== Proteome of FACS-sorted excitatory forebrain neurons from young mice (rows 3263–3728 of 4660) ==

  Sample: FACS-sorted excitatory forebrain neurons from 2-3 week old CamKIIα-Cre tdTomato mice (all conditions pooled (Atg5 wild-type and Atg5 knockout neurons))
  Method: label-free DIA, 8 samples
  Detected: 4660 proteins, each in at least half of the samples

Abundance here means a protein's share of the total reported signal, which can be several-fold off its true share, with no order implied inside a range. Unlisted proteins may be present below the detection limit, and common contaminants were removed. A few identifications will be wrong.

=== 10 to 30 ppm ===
  Aatf
  Abhd10
  Abraxas2
  Acbd6
  Acsf3
  Acsl5
  Acss1
  Adcy5
  Agap1
  Aldh1a1
  Ap3m1
  Arg1
  Arhgef12
  Arhgef17
  Arid2
  Arih2
  Armt1
  Arnt2
  Arpc5l
  Arrb2
  Arvcf
  Astn1
  Ate1
  Atf7ip
  Atl3
  Atn1
  Atp1b3
  Atrn
  Bag1
  Bcas3
  Bccip
  Bckdk
  Bcs1l
  Blvrb
  Bpgm
  Brd8
  Brpf1
  Btbd8
  Bud13
  Bud31
  Bysl
  C1ql3
  Cacna1e
  Cacna2d3
  Cacnb1
  Cacnb3
  Cadm3
  Caskin1
  Cbr2
  Cbx8
  Ccdc127
  Ccdc88a
  Ccdc9
  Ccm2
  Ccnt2
  Ccz1
  Cdh13
  Cdk13
  Cdkn1b
  Cers6
  Chmp7
  Chn1
  Ciapin1
  Clasrp
  Clcc1
  Clcn4
  Clcn6
  Clip3
  Clk3
  Clstn3
  Clvs1
  Cnst
  Cog1
  Cog3
  Commd1
  Commd7
  Cpeb2
  Cpne4
  Crbn
  Cry2
  Cstf2
  Ctc1
  Ctss
  Cul9
  Cwc27
  Cyp7b1
  Dbi
  Dcaf8
  Dcun1d1
  Ddx18
  Ddx49
  Ddx56
  Dffa
  Dhrs13
  Dhrs4
  Diaph2
  Dlgap4
  Dmd
  Dmwd
  Dnajc5
  Dnttip1
  Dock4
  Dock7
  Dpp9
  Eci1
  Eed
  Ehmt1
  Eif4e2
  Eloc
  Enah
  Endou
  Enpp5
  Ep400
  Epb41
  Epc1
  Ercc1
  Ercc2
  Exd2
  Ext2
  Fam91a1
  Fbxo10
  Fdft1
  Fgf12
  Flad1
  Flna
  Fnbp4
  Fndc3a
  Fntb
  Foxj3
  Fsd1l
  Gabarapl2
  Gabbr2
  Gabrb1
  Gad2
  Gap43
  Gatad2a
  Gbe1
  Gfpt1
  Gga1
  Glce
  Gmppb
  Gnl3
  Golga1
  Gorasp1
  Gosr2
  Gpatch11
  Gpr89
  Gprasp2
  Gpsm1
  Gpt2
  Grm1
  Grm5
  Gtf2h3
  Hbs1l
  Herc4
  Hivep2
  Hook1
  Hpf1
  Hs1bp3
  Ica1
  Ids
  Inpp5j
  Ipo13
  Iqgap2
  Irf2bp2
  Itpa
  Jakmip1
  Jmy
  Jund
  Kalrn
  Katnb1
  Kbtbd4
  Kcnd2
  Kdm2a
  Kdm3b
  Kdm5a
  Kif3b
  Klc4
  Klf13
  Lamp5
  Larp6
  Leng8
  Lmbrd2
  Lrba
  Lrp11
  Lrrc40
  Lss
  Luzp1
  Lxn
  Macrod1
  Macrod2
  Maip1
  Mak16
  Map3k5
  Mapk8
  Mapk8ip3
  Mbd1
  Mboat2
  Mcat
  Med14
  Mettl16
  Mff
  Mib1
  Mical3
  Mlst8
  Mmab
  Morc3
  Mras
  Mre11
  Mrpl1
  Mrpl4
  Mrpl46
  Mrpl48
  Mrps14
  Mrps2
  Mrps21
  Mrps26
  Mrps34
  Mrps7
  Msi1
  Msmo1
  Mtmr2
  Myt1l
  Nacc2
  Ncor1
  Ndc1
  Ndufa5
  Ndufaf1
  Ndufaf5
  Nedd4l
  Nedd8
  Nelfcd
  Neurod2
  Nfat5
  Nhlrc2
  Nipa1
  Nkiras1
  Nle1
  Nnt
  Nol11
  Nol6
  Npc1
  Nr2f2/Nr2f1
  Nsmce3
  Nsmf
  Nudt2
  Pakap
  Pam16
  Pank4
  Parg
  Pdcd11
  Pdzd8
  Pes1
  Pgm3
  Phc2
  Pigo
  Pik3c3
  Pip5k1a
  Pja2
  Plcg1
  Plcl1
  Plekha1
  Plekhg5
  Plpp3
  Pnisr
  Pnpt1
  Polr2g
  Pomt2
  Ppih
  Ppip5k1
  Ppm1f
  Ppm1k
  Ppp2ca
  Prkdc
  Prmt6
  Prnp
  Prpf18
  Prpf38b
  Prr12
  Prrc1
  Prrt2
  Prxl2b
  Ptdss1
  Pum3
  Pwp2
  Pwwp3a
  Splicing factor C9orf78 homolog (Q3TQI7)
  Uncharacterized protein C11orf98 homolog (Q9D937)
  R3hdm2
  Rab11fip5
  Rabgef1
  Rai1
  Rap2b
  Rasa3
  Rasgrp1
  Rasgrp2
  Rb1
  Rbbp6
  Rbl2
  Rc3h2
  Reep1
  Reps1
  Rfx5
  Rhog
  Rida
  Rint1
  Riox2
  Rmnd5a
  Rph3a
  Rps6ka1/Rps6ka3/Rps6ka2
  Rras2
  Rtf2
  Rtn4ip1
  Satb1
  Scaf4
  Scfd2
  Sdcbp
  Secisbp2l
  Selenbp1/Selenbp2
  Septin2
  Septin9
  Sfr1
  Sgsm1
  Sh3bgrl
  Sh3glb1
  Slc12a2
  Slc25a44
  Slc25a46
  Slc30a7
  Slc35a1
  Slc4a4
  Slc8a1
  Slx9
  Smarcad1
  Smg7
  Smpd3
  Snap29
  Snta1
  Snx15
  Snx16
  Snx18
  Snx32
  Spats2
  Spock2
  Sqor
  Sra1
  Srek1
  St3gal5
  Stat5b
  Stx5
  Stxbp5l
  Suclg2
  Suds3
  Supv3l1
  Surf6
  Sybu
  Tacc1
  Taok2
  Tars2
  Tasor
  Tbc1d9b
  Tbck
  Tbk1
  Tcaf1
  Tcf12
  Tdrd7
  Tiam1
  Tjp1
  Tmem245
  Tmem41b
  Tmem9b
  Tmpo
  Trappc9
  Trim24
  Trim35
  Ttc19
  Ttc5
  Tub
  Tubgcp2
  Uba5
  Ubap2
  Ube2r2
  Ube4a
  Ubxn7
  Usp4
  Usp46/Usp12
  Utp18
  Utp3
  Vipas39
  Vps36
  Vps41
  Vwa5a
  Vwa8
  Washc2
  Washc4
  Wdr11
  Wdr54
  Wdr59
  Wdr6
  Wdr91
  Wiz
  Yars2
  Zbtb18
  Zbtb20
  Zc2hc1a
  Zc3h13
  Zhx1
  Zkscan1
  Znf318
  Znf593
  Znf771
  Znf865
  Zzef1

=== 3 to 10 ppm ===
  Abcd2
  Abl2
  Actbl2
  Akt1
  Amer2
  Asphd2
  Atcay
  Braf
  Cit
  Ctif
  Ctnnd1
  Erc2/Erc1
  Fbh1
  Fdxr
  Gab1
  Gna13
  Gnpda2
  Gnptg
  Ing4
  Klhdc2
  Lgalsl
  Man2b1
  Mau2
  Mboat7
  Mog
  Mpped1
  Mrpl19
  Mrps35
  Msh3
  Necab2
  Nipsnap3b
  Nos1
  Oxa1l
  Pbx3
  Pdcd6
  Pdpr
  Prox1
  Retreg3
  Rgs9
  Ring1
  Saal1
  Scpep1
  Sobp
  Thumpd3
  Tigar
  Tkfc
  Tle1
  Tmcc2
  Tomm40l
  Utp20
  Wasf3
  Wdr24
  Wnk1